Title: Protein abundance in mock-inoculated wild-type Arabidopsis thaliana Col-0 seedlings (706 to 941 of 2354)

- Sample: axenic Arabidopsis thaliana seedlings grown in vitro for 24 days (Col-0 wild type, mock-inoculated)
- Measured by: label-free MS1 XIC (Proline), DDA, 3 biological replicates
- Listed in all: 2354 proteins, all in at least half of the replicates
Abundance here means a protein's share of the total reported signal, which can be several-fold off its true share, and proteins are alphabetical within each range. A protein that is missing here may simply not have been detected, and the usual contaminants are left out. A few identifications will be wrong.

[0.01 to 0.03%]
- accD, Acetyl-coenzyme A carboxylase carboxyl transferase subunit beta, chloroplastic
- ACO4, 1-aminocyclopropane-1-carboxylate oxidase 4
- ACP3, Acyl carrier protein 3, chloroplastic
- AHA5, ATPase 5, plasma membrane-type
- AKR2A, Ankyrin repeat domain-containing protein 2A
- AKR4C9, NADPH-dependent aldo-keto reductase, chloroplastic
- ALDH2C4, Aldehyde dehydrogenase family 2 member C4
- ALDH5F1, Succinate-semialdehyde dehydrogenase, mitochondrial
- ALS, Acetolactate synthase, chloroplastic
- AOC1, Allene oxide cyclase 1, chloroplastic
- APXT, L-ascorbate peroxidase T, chloroplastic
- ASP1, Aspartate aminotransferase, mitochondrial
- At1g04170, eukaryotic translation initiation factor 2 gamma subunit
- At1g06690, Uncharacterized oxidoreductase At1g06690, chloroplastic
- At1g09620, Leucine--tRNA ligase, cytoplasmic
- At1g12230, Aldolase superfamily protein
- At1g13930, Nodulin-related protein 2
- At1g32220, Uncharacterized protein At1g32220, chloroplastic
- At1g52510, alpha/beta-Hydrolases superfamily protein
- At1g60420, Probable nucleoredoxin 1
- At1g60710, Probable aldo-keto reductase 4
- At1g75040, Pathogenesis-related protein 5
- At1g76010, Alba DNA/RNA-binding protein
- At2g18110, Elongation factor 1-delta 2
- At2g21390, Coatomer subunit alpha-2
- At2g44640, FUNCTIONS IN: molecular_function unknown
- At2g45300, 3-phosphoshikimate 1-carboxyvinyltransferase, chloroplastic
- At3g08030, Protein of unknown function, DUF642
- At3g12390, Nascent polypeptide-associated complex subunit alpha-like protein 1
- At3g13930, Dihydrolipoyllysine-residue acetyltransferase component 2 of pyruvate dehydrogenase complex, mitochondrial
- At3g16530, Lectin-like protein At3g16530
- At3g20820, Leucine-rich repeat (LRR) family protein
- At3g26450, Polyketide cyclase/dehydrase and lipid transport superfamily protein
- At3g55410, 2-oxoglutarate dehydrogenase, E1 component
- At3g58140, Phenylalanine--tRNA ligase, chloroplastic/mitochondrial
- At3g62120, Proline--tRNA ligase, cytoplasmic
- At3g62560, Ras-related small GTP-binding family protein
- At4g10480, Nascent polypeptide-associated complex subunit alpha-like protein 4
- At4g16260, Probable glucan endo-1,3-beta-glucosidase At4g16260
- At4g21580, oxidoreductase, zinc-binding dehydrogenase family protein
- At4g27270, Probable NAD(P)H dehydrogenase (quinone) FQR1-like 1
- At4g28440, Uncharacterized protein At4g28440
- At4g38220, Peptidase M20/M25/M40 family protein
- At5g06060, Tropinone reductase homolog At5g06060
- At5g10920, Argininosuccinate lyase, chloroplastic
- At5g13030, unknown protein
- At5g13850, Nascent polypeptide-associated complex subunit alpha-like protein 3
- At5g14260, Rubisco methyltransferase family protein
- At5g24490, 30S ribosomal protein, putative
- At5g27470, Serine--tRNA ligase, cytoplasmic
- At5g38660, acclimation of photosynthesis to environment
- At5g39570, Uncharacterized protein At5g39570
- At5g51830, Probable fructokinase-7
- At5g63680, Pyruvate kinase family protein
- ATJ2, Chaperone protein dnaJ 2
- AXS1, UDP-D-apiose/UDP-D-xylose synthase 1
- BFRUCT3, Acid beta-fructofuranosidase 3, vacuolar
- BGAL1, Beta-galactosidase 1
- BGLU44, Beta-glucosidase 44
- CAC3, Acetyl-coenzyme A carboxylase carboxyl transferase subunit alpha, chloroplastic
- CAD1, Probable cinnamyl alcohol dehydrogenase 1
- CAD9, Probable cinnamyl alcohol dehydrogenase 9
- CARA, Carbamoyl phosphate synthase small chain, chloroplastic
- CBSX2, CBS domain-containing protein CBSX2, chloroplastic
- CBSX3, CBS domain-containing protein CBSX3, mitochondrial
- CCD1, Carotenoid 9,10(9',10')-cleavage dioxygenase 1
- CCT4, T-complex protein 1 subunit delta
- CCT6A, T-complex protein 1 subunit zeta 1
- CCT8, T-complex protein 1 subunit theta
- CGS1, Cystathionine gamma-synthase 1, chloroplastic
- ChlADR2, NADPH-dependent aldehyde reductase 2, chloroplastic
- CLPP6, ATP-dependent Clp protease proteolytic subunit 6, chloroplastic
- CLPR1, ATP-dependent Clp protease proteolytic subunit-related protein 1, chloroplastic
- CLPR2, ATP-dependent Clp protease proteolytic subunit-related protein 2, chloroplastic
- CLPR4, ATP-dependent Clp protease proteolytic subunit-related protein 4, chloroplastic
- CNX1, Calnexin homolog 1
- CP31B, RNA-binding protein CP31B, chloroplastic
- CYP19-2, Peptidyl-prolyl cis-trans isomerase CYP19-2
- CYP19-3, Peptidyl-prolyl cis-trans isomerase CYP19-3
- CYTC-1, Cytochrome c-1
- DEGP1, Protease Do-like 1, chloroplastic
- DHAD, Dihydroxy-acid dehydratase, chloroplastic
- DHAR2, Glutathione S-transferase DHAR2
- DHS2, Phospho-2-dehydro-3-deoxyheptonate aldolase 2, chloroplastic
- DIT2-1, Dicarboxylate transporter 2.1, chloroplastic
- EIF(ISO)4G1, Eukaryotic translation initiation factor isoform 4G-1
- EMB1144, Chorismate synthase, chloroplastic
- EMB1467, NADH dehydrogenase [ubiquinone] iron-sulfur protein 1, mitochondrial
- EMB86, Alanine--tRNA ligase, chloroplastic/mitochondrial
- FAP1, Fatty-acid-binding protein 1
- FKBP16-3, Peptidyl-prolyl cis-trans isomerase FKBP16-3, chloroplastic
- FKBP62, Peptidyl-prolyl cis-trans isomerase FKBP62
- FKFBP, 6-phosphofructo-2-kinase/fructose-2,6-bisphosphatase
- FSD1, Superoxide dismutase [Fe] 1, chloroplastic
- FUM1, Fumarate hydratase 1, mitochondrial
- GAMMACA2, Gamma carbonic anhydrase 2, mitochondrial
- GASA1, Gibberellin-regulated protein 1
- GGP1, Gamma-glutamyl peptidase 1
- GLL22, GDSL esterase/lipase 22
- GPX7, Putative glutathione peroxidase 7, chloroplastic
- GRXC2, Glutaredoxin-C2
- GSH2, Glutathione synthetase, chloroplastic
- GSTL2, Glutathione S-transferase L2, chloroplastic
- GSTU17, Glutathione S-transferase U17
- HCF173, Protein HIGH CHLOROPHYLL FLUORESCENCE PHENOTYPE 173, chloroplastic
- HIR3, Hypersensitive-induced response protein 3
- HISN8, Histidinol dehydrogenase, chloroplastic
- HSP70-10, Heat shock 70 kDa protein 10, mitochondrial
- HSP90-6, Heat shock protein 90-6, mitochondrial
- IBI1, Aspartate--tRNA ligase 2, cytoplasmic
- IDH5, Isocitrate dehydrogenase [NAD] catalytic subunit 5, mitochondrial
- IMDH2, 3-isopropylmalate dehydrogenase 2, chloroplastic
- IPMS1, 2-isopropylmalate synthase 1, chloroplastic
- IPP1, Isopentenyl-diphosphate Delta-isomerase I, chloroplastic
- IPP2, Isopentenyl-diphosphate Delta-isomerase II, chloroplastic
- LACS4, Long chain acyl-CoA synthetase 4
- LEC, Lectin-like protein LEC
- LLP, Lectin-like protein
- MFP1, MAR-binding filament-like protein 1
- ML3, MD-2-related lipid-recognition protein 3
- MLP328, MLP-like protein 328
- MLP329, MLP-like protein 329
- MLP423, MLP-like protein 423
- MLP43, MLP-like protein 43
- MPPalpha2, Probable mitochondrial-processing peptidase subunit alpha-2, chloroplastic/mitochondrial
- MSD1, Superoxide dismutase [Mn] 1, mitochondrial
- NAP1;2, Nucleosome assembly protein 1;2
- ndhH, NAD(P)H-quinone oxidoreductase subunit H, chloroplastic
- NLP3, Omega-amidase, chloroplastic
- NTF2B, Nuclear transport factor 2B
- NTR2, Thioredoxin reductase 2
- OASA2, Putative inactive cysteine synthase 2
- OASC, Cysteine synthase, mitochondrial
- OST48, Dolichyl-diphosphooligosaccharide--protein glycosyltransferase 48 kDa subunit
- OVA6, Proline--tRNA ligase, chloroplastic/mitochondrial
- PAA2, Proteasome subunit alpha type-6-B
- PAB4, Polyadenylate-binding protein 4
- PAC1, Proteasome subunit alpha type-4-A
- PAE1, Proteasome subunit alpha type-5-A
- PAE2, Proteasome subunit alpha type-5-B
- PAF1, Proteasome subunit alpha type-1-A
- PAF2, Proteasome subunit alpha type-1-B
- PAP13, Probable plastid-lipid-associated protein 13, chloroplastic
- PBA1, Proteasome subunit beta type-6
- PBB1, Proteasome subunit beta type-7-A
- PBB2, Proteasome subunit beta type-7-B
- PBD2, Proteasome subunit beta type-2-B
- PER12, Peroxidase 12
- PER22, Peroxidase 22
- PER45, Peroxidase 45
- PEX11C, Peroxisomal membrane protein 11C
- PEX11E, Peroxisomal membrane protein 11E
- PFP-ALPHA1, Pyrophosphate--fructose 6-phosphate 1-phosphotransferase subunit alpha 1
- PGIC, Glucose-6-phosphate isomerase, cytosolic
- PHB3, Prohibitin-3, mitochondrial
- PHS1, Alpha-glucan phosphorylase 1
- PHS2, Alpha-glucan phosphorylase 2, cytosolic
- PIP1-5, Probable aquaporin PIP1-5
- PIP2-2, Aquaporin PIP2-2
- PKP3, Plastidial pyruvate kinase 3, chloroplastic
- PLDALPHA2, Phospholipase D alpha 2
- PLGG1, Plastidal glycolate/glycerate translocator 1, chloroplastic
- PME18, Pectinesterase/pectinesterase inhibitor 18
- PMM, Phosphomannomutase
- PNP1, Polyribonucleotide nucleotidyltransferase 1, chloroplastic
- PNSL5, Photosynthetic NDH subunit of lumenal location 5, chloroplastic
- PPDK, Pyruvate, phosphate dikinase 1, chloroplastic
- PPL1, PsbP-like protein 1, chloroplastic
- PPOX1, Protoporphyrinogen oxidase 1, chloroplastic
- PRF1, Profilin-1
- PRXIIF, Peroxiredoxin-2F, mitochondrial
- PSAT1, Phosphoserine aminotransferase 1, chloroplastic
- RABA1G, Ras-related protein RABA1g
- RABA2A, Ras-related protein RABA2a
- RABG3C, Ras-related protein RABG3c
- RABG3E, Ras-related protein RABG3e
- RABG3F, Ras-related protein RABG3f
- RABH1B, Ras-related protein RABH1b
- RACK1B, Small ribosomal subunit protein RACK1y
- RACK1C, Small ribosomal subunit protein RACK1x
- RAF1.2, Rubisco accumulation factor 1.2, chloroplastic
- REC1, Protein REDUCED CHLOROPLAST COVERAGE 1
- RER4, Protein RETICULATA-RELATED 4, chloroplastic
- RGGB, RGG repeats nuclear RNA binding protein B
- RH26, DEAD-box ATP-dependent RNA helicase 26
- RH37, DEAD-box ATP-dependent RNA helicase 37
- RHM1, Trifunctional UDP-glucose 4,6-dehydratase/UDP-4-keto-6-deoxy-D-glucose 3,5-epimerase/UDP-4-keto-L-rhamnose-reductase RHM1
- RPL15A, Large ribosomal subunit protein eL15z
- rpl20, Large ribosomal subunit protein bL20c
- RPL21, Large ribosomal subunit protein bL21c
- rpl22, Large ribosomal subunit protein uL22c
- RPL24, Large ribosomal subunit protein uL24c
- RPL24A, Large ribosomal subunit protein eL24z
- RPL27B, Large ribosomal subunit protein eL27y
- RPL29, Large ribosomal subunit protein uL29c
- RPL31, Large ribosomal subunit protein bL31c
- RPL32B, Large ribosomal subunit protein eL32y
- RPL37AB, Large ribosomal subunit protein eL43z
- RPN1A, 26S proteasome non-ATPase regulatory subunit 2 homolog A
- RPN2, Dolichyl-diphosphooligosaccharide--protein glycosyltransferase subunit 2
- RPN2A, 26S proteasome non-ATPase regulatory subunit 1 homolog A
- RPN3A, 26S proteasome non-ATPase regulatory subunit 3 homolog A
- RPN7, 26S proteasome non-ATPase regulatory subunit 6 homolog
- RPS10B, Small ribosomal subunit protein eS10y
- RPS11C, Small ribosomal subunit protein uS17x
- rps19, Small ribosomal subunit protein uS19c
- RPS19C, Small ribosomal subunit protein eS19x
- RPS7A, Small ribosomal subunit protein eS7z
- RPT2B, 26S proteasome regulatory subunit 4 homolog B
- RPT4B, 26S proteasome regulatory subunit S10B homolog B
- SAR1A, Small COPII coat GTPase SAR1A
- SAR1B, Small COPII coat GTPase SAR1B
- SBP1, Selenium-binding protein 1
- SBT1.7, Subtilisin-like protease SBT1.7
- SDH1-1, Succinate dehydrogenase [ubiquinone] flavoprotein subunit 1, mitochondrial
- SDR1, (+)-neomenthol dehydrogenase
- SEC31B, Protein transport protein SEC31 homolog B
- STIC2, Nucleoid-associated protein At2g24020, chloroplastic
- STR1, Thiosulfate/3-mercaptopyruvate sulfurtransferase 1, mitochondrial
- SYNC1, Asparagine--tRNA ligase, cytoplasmic 1
- SYNO, Asparagine--tRNA ligase, chloroplastic/mitochondrial
- THRRS, Threonine--tRNA ligase, mitochondrial 1
- TIC55, Protein TIC 55, chloroplastic
- TIC62, Protein TIC 62, chloroplastic
- TIF3B1, Eukaryotic translation initiation factor 3 subunit B
- TIF3E1, Eukaryotic translation initiation factor 3 subunit E
- TIF3F1, Eukaryotic translation initiation factor 3 subunit F
- TIF3H1, Eukaryotic translation initiation factor 3 subunit H
- TSB1, Tryptophan synthase beta chain 1, chloroplastic
- TSN2, Ribonuclease TUDOR 2
- UGT74F2, UDP-glycosyltransferase 74F2
- UP3, Stress-response A/B barrel domain-containing protein UP3
- UXS3, UDP-glucuronic acid decarboxylase 3
- VAMP721, Vesicle-associated membrane protein 721
- VHA-D, V-type proton ATPase subunit D
- VIPP1, Membrane-associated protein VIPP1, chloroplastic